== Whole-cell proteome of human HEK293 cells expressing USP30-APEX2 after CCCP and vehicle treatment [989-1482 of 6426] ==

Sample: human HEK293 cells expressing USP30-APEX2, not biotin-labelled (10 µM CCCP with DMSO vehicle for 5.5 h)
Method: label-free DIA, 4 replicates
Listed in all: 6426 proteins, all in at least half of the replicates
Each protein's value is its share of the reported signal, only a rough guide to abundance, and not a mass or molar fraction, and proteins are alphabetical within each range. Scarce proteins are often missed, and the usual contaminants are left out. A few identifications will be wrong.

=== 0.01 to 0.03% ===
AASDHPPT (L-aminoadipate-semialdehyde dehydrogenase-phosphopantetheinyl transferase); ABCB7 (Iron-sulfur clusters transporter ABCB7, mitochondrial); ACADM (Medium-chain specific acyl-CoA dehydrogenase, mitochondrial); ACADSB (Short/branched chain specific acyl-CoA dehydrogenase, mitochondrial); ACBD3 (Golgi resident protein GCP60); ACSL3 (Fatty acid CoA ligase Acsl3); ACTL6A (Actin-like protein 6A); ACTN1 (Alpha-actinin-1); ADAR (Double-stranded RNA-specific adenosine deaminase); ADI1 (Acireductone dioxygenase); ADISSP (Adipose-secreted signaling protein); ADNP (Activity-dependent neuroprotector homeobox protein); ADSL (Adenylosuccinate lyase); AK1 (Adenylate kinase isoenzyme 1); AK3 (GTP:AMP phosphotransferase AK3, mitochondrial); AK4 (Adenylate kinase 4, mitochondrial); ALDH1A2 (Retinal dehydrogenase 2); ALDOC (Fructose-bisphosphate aldolase C); AP1M1 (AP-1 complex subunit mu-1); AP2B1 (AP-2 complex subunit beta); AP2S1 (AP-2 complex subunit sigma); AQR (RNA helicase aquarius); ARF5 (ADP-ribosylation factor 5); ARGLU1 (Arginine and glutamate-rich protein 1); ARHGAP17 (Rho GTPase-activating protein 17); ARL2 (ADP-ribosylation factor-like protein 2); ARL6IP5 (PRA1 family protein 3); ARL8A (ADP-ribosylation factor-like protein 8A); ARPC1A (Actin-related protein 2/3 complex subunit 1A); ARPC2 (Actin-related protein 2/3 complex subunit 2).
ARPC3 (Actin-related protein 2/3 complex subunit 3); ARPC5 (Actin-related protein 2/3 complex subunit 5); ARPC5L (Actin-related protein 2/3 complex subunit 5-like protein); ATG9A (Autophagy-related protein 9A); ATP1B1 (Sodium/potassium-transporting ATPase subunit beta-1); ATP6V0C (V-type proton ATPase 16 kDa proteolipid subunit c); ATP6V0D1 (V-type proton ATPase subunit d 1); ATP6V1B2 (V-type proton ATPase subunit B, brain isoform); ATP6V1E1 (V-type proton ATPase subunit E 1); ATP6V1F (V-type proton ATPase subunit F); ATP9A (Probable phospholipid-transporting ATPase IIA); BAG2 (BAG family molecular chaperone regulator 2); BAX (Apoptosis regulator BAX); BAZ1B (Tyrosine-protein kinase BAZ1B); BCCIP (BRCA2 and CDKN1A-interacting protein); BLVRB (Flavin reductase (NADPH)); BRIX1 (Ribosome biogenesis protein BRX1 homolog); CA2 (Carbonic anhydrase 2); CAPN2 (Calpain-2 catalytic subunit); CAPNS1 (Calpain small subunit 1); CAPZA2 (F-actin-capping protein subunit alpha-2); CBS (Cystathionine beta-synthase); CBX5 (Chromobox protein homolog 5); CCAR1 (Cell division cycle and apoptosis regulator protein 1); CCDC33 (Coiled-coil domain-containing protein 33); CCDC47 (PAT complex subunit CCDC47); CD2AP (CD2-associated protein); CDC42EP1 (Cdc42 effector protein 1); CDC5L (Cell division cycle 5-like protein); CDIPT (CDP-diacylglycerol--inositol 3-phosphatidyltransferase).
CDK4 (Cyclin-dependent kinase 4); CDK5 (Cyclin-dependent kinase 5); CDKN2A (Cyclin-dependent kinase inhibitor 2A); CELF1 (CUGBP Elav-like family member 1); CFAP20 (Cilia- and flagella-associated protein 20); CFDP1 (Craniofacial development protein 1); CFL2 (Cofilin-2); CHLSN (Protein cholesin); CIRBP (Cold-inducible RNA-binding protein); CISD1 (CDGSH iron-sulfur domain-containing protein 1); CISD2 (CDGSH iron-sulfur domain-containing protein 2); CKAP5 (Cytoskeleton-associated protein 5); CLASP2 (CLIP-associating protein 2); CLTB (Clathrin light chain B); CLUH (Clustered mitochondria protein homolog); COPB1 (Coatomer subunit beta); COPB2 (Coatomer subunit beta'); COPG1 (Coatomer subunit gamma-1); COPS3 (COP9 signalosome complex subunit 3); COPS4 (COP9 signalosome complex subunit 4); COPS6 (COP9 signalosome complex subunit 6); COPS8 (COP9 signalosome complex subunit 8); COPZ1 (Coatomer subunit zeta-1); CORO7 (Coronin-7); COX5A (Cytochrome c oxidase subunit 5A, mitochondrial); COX7A2 (Cytochrome c oxidase subunit 7A2, mitochondrial); CPNE1 (Copine-1); CPSF7 (Cleavage and polyadenylation specificity factor subunit 7); CPVL (Probable serine carboxypeptidase CPVL); CRNKL1 (Crooked neck-like protein 1).
CSK (Tyrosine-protein kinase CSK); CSNK2A2 (Casein kinase II subunit alpha'); CSTF3 (Cleavage stimulation factor subunit 3); CTBP1 (C-terminal-binding protein 1); CTNNA1 (Catenin alpha-1); CUL1 (Cullin-1); CUTA (Protein CutA); CYB5A (Cytochrome b5); CYFIP2 (Cytoplasmic FMR1-interacting protein 2); CYP4X1 (Cytochrome P450 4X1); DBN1 (Drebrin); DCAF7 (DDB1- and CUL4-associated factor 7); DCTN1 (Dynactin subunit 1); DCUN1D5 (DCN1-like protein 5); DDAH1 (N(G),N(G)-dimethylarginine dimethylaminohydrolase 1); DDI2 (Protein DDI1 homolog 2); DDX18 (ATP-dependent RNA helicase DDX18); DDX23 (Probable ATP-dependent RNA helicase DDX23); DDX27 (Probable ATP-dependent RNA helicase DDX27); DDX39A (ATP-dependent RNA helicase DDX39A); DDX42 (ATP-dependent RNA helicase DDX42); DDX47 (Probable ATP-dependent RNA helicase DDX47); DERL1 (Derlin-1); DFFA (DNA fragmentation factor subunit alpha); DHCR24 (Delta(24)-sterol reductase); DHCR7 (7-dehydrocholesterol reductase); DHFR (Dihydrofolate reductase); DHX30 (ATP-dependent RNA helicase DHX30); DNAAF5 (Dynein axonemal assembly factor 5); DNAJB11 (DnaJ homolog subfamily B member 11).
DNAJC3 (DnaJ homolog subfamily C member 3); DNM2 (Dynamin-2); DNMT1 (DNA (cytosine-5)-methyltransferase 1); DPM1 (Dolichol-phosphate mannosyltransferase subunit 1); DPP3 (Dipeptidyl peptidase 3); DPYSL3 (Dihydropyrimidinase-related protein 3); DR1 (Protein Dr1); DTYMK (Thymidylate kinase); DYNC1I2 (Cytoplasmic dynein 1 intermediate chain 2); DYNLRB1 (Dynein light chain roadblock-type 1); ECI1 (Enoyl-CoA delta isomerase 1, mitochondrial); ECI2 (Enoyl-CoA delta isomerase 2); ECPAS (Proteasome adapter and scaffold protein ECM29); EDC4 (Enhancer of mRNA-decapping protein 4); EEF1E1 (Eukaryotic translation elongation factor 1 epsilon-1); EFHD2 (EF-hand domain-containing protein D2); EIF1 (Eukaryotic translation initiation factor 1); EIF4E (Eukaryotic translation initiation factor 4E); EIF4G2 (Eukaryotic translation initiation factor 4 gamma 2); ELOC (Elongin-C); ELP1 (Elongator complex protein 1); EMC1 (ER membrane protein complex subunit 1); EMC7 (Endoplasmic reticulum membrane protein complex subunit 7); EML4 (Echinoderm microtubule-associated protein-like 4); ENAH (Protein enabled homolog); ENOPH1 (Enolase-phosphatase E1); EPB41L3 (Band 4.1-like protein 3); EPHX1 (Epoxide hydrolase 1); ERO1A (ERO1-like protein alpha); ERP44 (Endoplasmic reticulum resident protein 44).
EXOC5 (Exocyst complex component 5); EXOSC4 (Exosome complex component RRP41); EXOSC6 (Exosome complex component MTR3); FAF2 (FAS-associated factor 2); FAM50A (Protein FAM50A); FAM98B (Protein FAM98B); FDXR (NADPH:adrenodoxin oxidoreductase, mitochondrial); FKBP2 (Peptidyl-prolyl cis-trans isomerase FKBP2); FKBP5 (Peptidyl-prolyl cis-trans isomerase FKBP5); FTO (Alpha-ketoglutarate-dependent dioxygenase FTO); FUCA2 (Plasma alpha-L-fucosidase); FXR2 (RNA-binding protein FXR2); G3BP2 (Ras GTPase-activating protein-binding protein 2); GALK1 (Galactokinase); GAPVD1 (GTPase-activating protein and VPS9 domain-containing protein 1); GARS1 (Glycine--tRNA ligase); GGH (Gamma-glutamyl hydrolase); GHITM (Growth hormone-inducible transmembrane protein); GLA (Alpha-galactosidase A); GLS (Glutaminase kidney isoform, mitochondrial); GLYR1 (Cytokine-like nuclear factor N-PAC); GMPPB (Mannose-1-phosphate guanylyltransferase catalytic subunit beta); GNA11 (Guanine nucleotide-binding protein subunit alpha-11); GNAI2 (Guanine nucleotide-binding protein G(i) subunit alpha-2); GNL3L (Guanine nucleotide-binding protein-like 3-like protein); GNPDA1 (Glucosamine-6-phosphate deaminase 1); GORASP2 (Golgi reassembly-stacking protein 2); GPS1 (COP9 signalosome complex subunit 1); GRPEL1 (GrpE protein homolog 1, mitochondrial); GRSF1 (G-rich sequence factor 1).
GSR (Glutathione reductase, mitochondrial); GSTM2 (Glutathione S-transferase Mu 2); GSTM3 (Glutathione S-transferase Mu 3); GTF3C1 (General transcription factor 3C polypeptide 1); GTPBP1 (GTP-binding protein 1); GTPBP4 (GTP-binding protein 4); GYG1 (Glycogenin-1); H1-0 (Histone H1.0); H2AC21 (Histone H2A type 2-B); HAGH (Hydroxyacylglutathione hydrolase, mitochondrial); HDAC1 (Histone deacetylase 1); HEXB (Beta-hexosaminidase subunit beta); HMGCS1 (Hydroxymethylglutaryl-CoA synthase, cytoplasmic); HMGN1 (Non-histone chromosomal protein HMG-14); HMGN3 (High mobility group nucleosome-binding domain-containing protein 3); HNRNPUL1 (Heterogeneous nuclear ribonucleoprotein U-like protein 1); HP1BP3 (Heterochromatin protein 1-binding protein 3); HSPA4L (Heat shock 70 kDa protein 4L); HSPBP1 (Hsp70-binding protein 1); HTATSF1 (17S U2 SnRNP complex component HTATSF1); IARS2 (Isoleucine--tRNA ligase, mitochondrial); IDH3B (Isocitrate dehydrogenase [NAD] subunit beta, mitochondrial); IGF2BP2 (Insulin-like growth factor 2 mRNA-binding protein 2); IGF2BP3 (Insulin-like growth factor 2 mRNA-binding protein 3); ILKAP (Integrin-linked kinase-associated serine/threonine phosphatase 2C); ITGB1 (Integrin beta-1); ITPA (Inosine triphosphate pyrophosphatase); KARS1 (Lysine--tRNA ligase); KATNB1 (Katanin p80 WD40 repeat-containing subunit B1); KLC2 (Kinesin light chain 2).
KPNA6 (Importin subunit alpha-7); LAMP1 (Lysosome-associated membrane glycoprotein 1); LARP4B (La-related protein 4B); LASP1 (LIM and SH3 domain protein 1); LEO1 (RNA polymerase-associated protein LEO1); LGALS3BP (Galectin-3-binding protein); LIN7C (Protein lin-7 homolog C); LMF2 (Lipase maturation factor 2); LSM2 (U6 snRNA-associated Sm-like protein LSm2); LSM3 (U6 snRNA-associated Sm-like protein LSm3); LSM6 (U6 snRNA-associated Sm-like protein LSm6); LSM7 (U6 snRNA-associated Sm-like protein LSm7); LTV1 (Protein LTV1 homolog); LUC7L3 (Luc7-like protein 3); LYPLA1 (Acyl-protein thioesterase 1); MAD2L1 (Mitotic spindle assembly checkpoint protein MAD2A); MAGED2 (Melanoma-associated antigen D2); MANF (Mesencephalic astrocyte-derived neurotrophic factor); MAP1B (Microtubule-associated protein 1B); ME2 (NAD-dependent malic enzyme, mitochondrial); MED14 (Mediator of RNA polymerase II transcription subunit 14); MESD (LRP chaperone MESD); METAP2 (Methionine aminopeptidase 2); METTL14 (N(6)-adenosine-methyltransferase non-catalytic subunit METTL14); MGST3 (Glutathione S-transferase 3, mitochondrial); MKI67 (Proliferation marker protein Ki-67); MMS19 (MMS19 nucleotide excision repair protein homolog); MOGS (Mannosyl-oligosaccharide glucosidase); MRI1 (Methylthioribose-1-phosphate isomerase); MRPL12 (Large ribosomal subunit protein bL12m).
MRPL23 (Large ribosomal subunit protein uL23m); MRPL45 (Large ribosomal subunit protein mL45); MRPL9 (Large ribosomal subunit protein bL9m); MRPS23 (Small ribosomal subunit protein mS23); MSH6 (DNA mismatch repair protein Msh6); MTAP (S-methyl-5'-thioadenosine phosphorylase); MTCH2 (Mitochondrial carrier homolog 2); MTHFD2 (Bifunctional methylenetetrahydrofolate dehydrogenase/cyclohydrolase, mitochondrial); MTREX (Exosome RNA helicase MTR4); MYDGF (Myeloid-derived growth factor); MYO1B (Unconventional myosin-Ib); NAA50 (N-alpha-acetyltransferase 50); NAE1 (NEDD8-activating enzyme E1 regulatory subunit); NAT10 (RNA cytidine acetyltransferase); NCAPD2 (Condensin complex subunit 1); NDRG3 (Protein NDRG3); NDUFA13 (NADH dehydrogenase [ubiquinone] 1 alpha subcomplex subunit 13); NDUFA5 (NADH dehydrogenase [ubiquinone] 1 alpha subcomplex subunit 5); NDUFA8 (NADH dehydrogenase [ubiquinone] 1 alpha subcomplex subunit 8); NDUFA9 (NADH dehydrogenase [ubiquinone] 1 alpha subcomplex subunit 9, mitochondrial); NDUFAF2 (NADH dehydrogenase [ubiquinone] 1 alpha subcomplex assembly factor 2); NDUFB11 (NADH dehydrogenase [ubiquinone] 1 beta subcomplex subunit 11, mitochondrial); NDUFB4 (NADH dehydrogenase [ubiquinone] 1 beta subcomplex subunit 4); NDUFB9 (NADH dehydrogenase [ubiquinone] 1 beta subcomplex subunit 9); NDUFS1 (NADH-ubiquinone oxidoreductase 75 kDa subunit, mitochondrial); NDUFS3 (NADH dehydrogenase [ubiquinone] iron-sulfur protein 3, mitochondrial); NDUFS7 (NADH dehydrogenase [ubiquinone] iron-sulfur protein 7, mitochondrial); NDUFS8 (NADH dehydrogenase [ubiquinone] iron-sulfur protein 8, mitochondrial); NELFA (Negative elongation factor A); NHERF1 (Na(+)/H(+) exchange regulatory cofactor NHE-RF1).
NIPSNAP1 (Protein NipSnap homolog 1); NIPSNAP2 (Protein NipSnap homolog 2); NME3 (Nucleoside diphosphate kinase 3); NNT (NAD(P) transhydrogenase, mitochondrial); NOB1 (RNA-binding protein NOB1); NOLC1 (Nucleolar and coiled-body phosphoprotein 1); NOP2 (28S rRNA (cytosine(4447)-C(5))-methyltransferase); NOP56 (Nucleolar protein 56); NOP58 (Nucleolar protein 58); NPM3 (Nucleoplasmin-3); NRAS (GTPase NRas); NSDHL (Sterol-4-alpha-carboxylate 3-dehydrogenase, decarboxylating); NSF (Vesicle-fusing ATPase); NSFL1C (NSFL1 cofactor p47); NT5DC2 (5'-nucleotidase domain-containing protein 2); NUBP1 (Cytosolic Fe-S cluster assembly factor NUBP1); NUBP2 (Cytosolic Fe-S cluster assembly factor NUBP2); NUDCD2 (NudC domain-containing protein 2); NUP155 (Nuclear pore complex protein Nup155); NUP205 (Nuclear pore complex protein Nup205); NUP93 (Nuclear pore complex protein Nup93); NUP98 (Nuclear pore complex protein Nup98-Nup96); NXF1 (Nuclear RNA export factor 1); OCIAD1 (OCIA domain-containing protein 1); OXSR1 (Serine/threonine-protein kinase OSR1); P3H1 (Prolyl 3-hydroxylase 1); PABPN1 (Polyadenylate-binding protein 2); PACSIN2 (Protein kinase C and casein kinase substrate in neurons protein 2); PAIP1 (Polyadenylate-binding protein-interacting protein 1); PAK2 (Serine/threonine-protein kinase PAK 2).
PAPSS1 (Bifunctional 3'-phosphoadenosine 5'-phosphosulfate synthase 1); PARD6B (Partitioning defective 6 homolog beta); PBDC1 (Protein PBDC1); PBK (Lymphokine-activated killer T-cell-originated protein kinase); PDAP1 (28 kDa heat- and acid-stable phosphoprotein); PDCD10 (Programmed cell death protein 10); PDCD2L (Programmed cell death protein 2-like); PDCD6 (Programmed cell death protein 6); PDE12 (2',5'-phosphodiesterase 12); PDS5A (Sister chromatid cohesion protein PDS5 homolog A); PES1 (Pescadillo homolog); PFKM (ATP-dependent 6-phosphofructokinase, muscle type); PHF5A (PHD finger-like domain-containing protein 5A); PHF6 (PHD finger protein 6); PIAS4 (E3 SUMO-protein ligase PIAS4); PITRM1 (Presequence protease, mitochondrial); PM20D2 (Xaa-Arg dipeptidase); PMPCB (Mitochondrial-processing peptidase subunit beta); PNN (Pinin); PNO1 (RNA-binding protein PNO1); PNPT1 (Polyribonucleotide nucleotidyltransferase 1, mitochondrial); POLR2E (DNA-directed RNA polymerases I, II, and III subunit RPABC1); POR (NADPH--cytochrome P450 reductase); PPAN (Suppressor of SWI4 1 homolog); PPIE (Peptidyl-prolyl cis-trans isomerase E); PPP1CB (Serine/threonine-protein phosphatase PP1-beta catalytic subunit); PPP1CC (Serine/threonine-protein phosphatase PP1-gamma catalytic subunit); PPP1R14B (Protein phosphatase 1 regulatory subunit 14B); PPP2R1B (Serine/threonine-protein phosphatase 2A 65 kDa regulatory subunit A beta isoform); PPP2R2A (Serine/threonine-protein phosphatase 2A 55 kDa regulatory subunit B alpha isoform).
PPP5C (Serine/threonine-protein phosphatase 5); PRKAR2A (cAMP-dependent protein kinase type II-alpha regulatory subunit); PRPF31 (U4/U6 small nuclear ribonucleoprotein Prp31); PRPF4 (U4/U6 small nuclear ribonucleoprotein Prp4); PRPF40A (Pre-mRNA-processing factor 40 homolog A); PRPF6 (Pre-mRNA-processing factor 6); PRPSAP2 (Phosphoribosyl pyrophosphate synthase-associated protein 2); PRRC1 (Protein PRRC1); PRRC2C (Protein PRRC2C); PSMD4 (26S proteasome non-ATPase regulatory subunit 4); PSMD9 (26S proteasome non-ATPase regulatory subunit 9); PSMF1 (Proteasome inhibitor PI31 subunit); PSMG1 (Proteasome assembly chaperone 1); PSPC1 (Paraspeckle component 1); PTPA (Serine/threonine-protein phosphatase 2A activator); PTPN11 (Tyrosine-protein phosphatase non-receptor type 11); PWP1 (Periodic tryptophan protein 1 homolog); PYCR2 (Pyrroline-5-carboxylate reductase 2); RAB10 (Ras-related protein Rab-10); RAB14 (Ras-related protein Rab-14); RAB18 (Ras-related protein Rab-18); RAB21 (Ras-related protein Rab-21); RAB2A (Ras-related protein Rab-2A); RAB5A (Ras-related protein Rab-5A); RAB5B (Ras-related protein Rab-5B); RAB8A (Ras-related protein Rab-8A); RAB9A (Ras-related protein Rab-9A); RAD50 (DNA repair protein RAD50); RALA (Ras-related protein Ral-A); RANBP3 (Ran-binding protein 3).
RAP1B (Ras-related protein Rap-1b); RBM17 (Splicing factor 45); RBM25 (RNA-binding protein 25); RCN2 (Reticulocalbin-2); REEP5 (Receptor expression-enhancing protein 5); REV1 (DNA repair protein REV1); RFC2 (Replication factor C subunit 2); RHEB (GTP-binding protein Rheb); RIC8A (Chaperone Ric-8A); RO60 (RNA-binding protein RO60); ROCK1 (Rho-associated protein kinase 1); RPA1 (Replication protein A 70 kDa DNA-binding subunit); RPL37 (Large ribosomal subunit protein eL37); RPL37A (Large ribosomal subunit protein eL43); RRP12 (RRP12-like protein); RRS1 (Ribosome biogenesis regulatory protein homolog); RSU1 (Ras suppressor protein 1); SACM1L (Phosphatidylinositol-3-phosphatase SAC1); SART3 (Spliceosome associated factor 3, U4/U6 recycling protein); SCAF8 (SR-related and CTD-associated factor 8); SCAMP3 (Secretory carrier-associated membrane protein 3); SCARB2 (Lysosome membrane protein 2); SEC11A (Signal peptidase complex catalytic subunit SEC11A); SEC13 (Protein SEC13 homolog); SEC22B (Vesicle-trafficking protein SEC22b); SEC31A (Protein transport protein Sec31A); SEPHS1 (Selenide, water dikinase 1); SEPTIN11 (Septin-11); SFXN3 (Sideroflexin-3); SH3BGRL (Adapter SH3BGRL).
SH3GL1 (Endophilin-A2); SIGMAR1 (Sigma non-opioid intracellular receptor 1); SKIC2 (Superkiller complex protein 2); SKIC8 (Superkiller complex protein 8); SLC12A7 (Solute carrier family 12 member 7); SLC7A5 (Large neutral amino acids transporter small subunit 1); SMARCA4 (SWI/SNF-related matrix-associated actin-dependent regulator of chromatin subfamily A member 4); SMARCC2 (SWI/SNF complex subunit SMARCC2); SMC2 (Structural maintenance of chromosomes protein 2); SMC4 (Structural maintenance of chromosomes protein 4); SMU1 (WD40 repeat-containing protein SMU1); SNX12 (Sorting nexin-12); SNX2 (Sorting nexin-2); SNX3 (Sorting nexin-3); SOD2 (Superoxide dismutase [Mn], mitochondrial); SPAG9 (C-Jun-amino-terminal kinase-interacting protein 4); SPCS3 (Signal peptidase complex subunit 3); SPTAN1 (Spectrin alpha chain, non-erythrocytic 1); SPTBN1 (Spectrin beta chain, non-erythrocytic 1); SRP54 (Signal recognition particle subunit SRP54); SRP68 (Signal recognition particle subunit SRP68); SRP72 (Signal recognition particle subunit SRP72); SRPK1 (SRSF protein kinase 1); SRPRA (Signal recognition particle receptor subunit alpha); SRPRB (Signal recognition particle receptor subunit beta); SRSF10 (Serine/arginine-rich splicing factor 10); SRSF5 (Serine/arginine-rich splicing factor 5); STOML2 (Stomatin-like protein 2, mitochondrial); STX7 (Syntaxin-7); SUCLA2 (Succinate--CoA ligase [ADP-forming] subunit beta, mitochondrial).
SUGT1 (Protein SGT1 homolog); SULT1A1 (Sulfotransferase 1A1); TBC1D8B (TBC1 domain family member 8B); TBCD (Tubulin-specific chaperone D); TBCE (Tubulin-specific chaperone E); TECR (Very-long-chain enoyl-CoA reductase); THOC2 (THO complex subunit 2); TIMM13 (Mitochondrial import inner membrane translocase subunit Tim13); TIMM17B (Mitochondrial import inner membrane translocase subunit Tim17-B); TIMM44 (Mitochondrial import inner membrane translocase subunit TIM44); TIPRL (TIP41-like protein); TM9SF4 (Transmembrane 9 superfamily member 4); TMCO1 (Calcium load-activated calcium channel); TMED2 (Transmembrane emp24 domain-containing protein 2); TMED5 (Transmembrane emp24 domain-containing protein 5); TMEM263 (Transmembrane protein 263); TMEM33 (Transmembrane protein 33); TMEM43 (Transmembrane protein 43); TMEM65 (Transmembrane protein 65); TMSB10 (Thymosin beta-10); TOMM20 (Mitochondrial import receptor subunit TOM20 homolog); TOMM34 (Mitochondrial import receptor subunit TOM34); TOMM40 (Mitochondrial import receptor subunit TOM40 homolog); TOMM70 (Mitochondrial import receptor subunit TOM70); TPD52L2 (Tumor protein D54); TPM1 (Tropomyosin alpha-1 chain); TPR (Nucleoprotein TPR); TRIP13 (Pachytene checkpoint protein 2 homolog); TRIQK (Triple QxxK/R motif-containing protein); TSFM (Elongation factor Ts, mitochondrial).
TSN (Translin); TSR1 (Pre-rRNA-processing protein TSR1 homolog); TTC1 (Tetratricopeptide repeat protein 1); TUBG1 (Tubulin gamma-1 chain); TUT4 (Terminal uridylyltransferase 4); TWF1 (Twinfilin-1); TWF2 (Twinfilin-2); TXLNA (Alpha-taxilin); TXLNG (Gamma-taxilin); TXNRD1 (Thioredoxin reductase 1, cytoplasmic); UBAP2L (Ubiquitin-associated protein 2-like); UBE2O ((E3-independent) E2 ubiquitin-conjugating enzyme); UBFD1 (Ubiquitin domain-containing protein UBFD1); UBL5 (Ubiquitin-like protein 5); UBLCP1 (Ubiquitin-like domain-containing CTD phosphatase 1); UBQLN2 (Ubiquilin-2); UBXN1 (UBX domain-containing protein 1); UCHL5 (Ubiquitin carboxyl-terminal hydrolase isozyme L5); UFD1 (Ubiquitin recognition factor in ER-associated degradation protein 1); UFM1 (Ubiquitin-fold modifier 1); UGP2 (UTP--glucose-1-phosphate uridylyltransferase); UQCRFS1 (Cytochrome b-c1 complex subunit Rieske, mitochondrial); UQCRQ (Cytochrome b-c1 complex subunit 8); USP36 (Ubiquitin carboxyl-terminal hydrolase 36); USP39 (Ubiquitin carboxyl-terminal hydrolase 39); USP7 (Ubiquitin carboxyl-terminal hydrolase 7); USP9X (Ubiquitin carboxyl-terminal hydrolase 9X); VAPB (Vesicle-associated membrane protein-associated protein B/C); VBP1 (Prefoldin subunit 3); VPS4A (Vacuolar protein sorting-associated protein 4A).
VRK1 (Serine/threonine-protein kinase VRK1); WARS1 (Tryptophan--tRNA ligase, cytoplasmic); WDR18 (WD repeat-containing protein 18); WDR55 (WD repeat-containing protein 55); WDR82 (WD repeat-containing protein 82); XPNPEP1 (Xaa-Pro aminopeptidase 1); XPO5 (Exportin-5); XRN2 (5'-3' exoribonuclease 2); YEATS2 (YEATS domain-containing protein 2); YRDC (Threonylcarbamoyl-AMP synthase); YTHDF1 (YTH domain-containing family protein 1); YTHDF2 (YTH domain-containing family protein 2); ZC3H15 (Zinc finger CCCH domain-containing protein 15); ZYX (Zyxin).